== Gallus gallus FAM76A – Protein FAM76A [Q5ZJ65] ==

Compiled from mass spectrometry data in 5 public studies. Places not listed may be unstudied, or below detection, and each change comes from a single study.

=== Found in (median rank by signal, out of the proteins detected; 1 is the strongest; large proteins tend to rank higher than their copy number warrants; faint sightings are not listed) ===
- bursa of Fabricius (Gallus gallus with Reticuloendotheliosis virus): no. 1800 of 5600 (1 study)
- DT40 cells: no. 2500 of 5100 (2 studies)

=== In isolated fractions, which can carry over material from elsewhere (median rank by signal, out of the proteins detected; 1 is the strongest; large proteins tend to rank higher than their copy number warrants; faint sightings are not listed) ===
- DT40 cells, chromatin: no. 740 of 4200 (1 study)

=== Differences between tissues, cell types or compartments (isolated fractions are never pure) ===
- migrasomes (collagen) vs cell body, in Gallus gallus embryo cells: 2.6x lower (n=3)
- migrasomes (trypsin) vs cell body, in Gallus gallus embryo cells: 2.8x lower (n=2)

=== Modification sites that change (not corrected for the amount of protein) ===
- S350 phosphorylation (A0A452J7X5): 4 h incubation at 37.8 °C vs diapause, in chicken embryos (blastoderm): 1.3x higher (n=3)